# Compounds identified in coconut milk (Cocos nucifera)

Coconut milk, made by pressing grated coconut meat with added water, was extracted with ethanol and analysed by reverse-phase liquid chromatography with tandem mass spectrometry in positive ion mode. Compounds were named by matching fragment spectra to reference libraries.

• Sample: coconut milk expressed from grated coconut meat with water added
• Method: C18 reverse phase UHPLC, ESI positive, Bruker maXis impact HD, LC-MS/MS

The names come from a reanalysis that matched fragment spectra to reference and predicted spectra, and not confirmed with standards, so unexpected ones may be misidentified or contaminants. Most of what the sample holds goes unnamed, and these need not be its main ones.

• N6-Succinyladenosine
• Phenylalanine
• Tryptophan

The annotated compounds, the aromatic amino acids phenylalanine and tryptophan and the nucleoside derivative N6-succinyladenosine, are widespread metabolites and say little that is specific to coconut.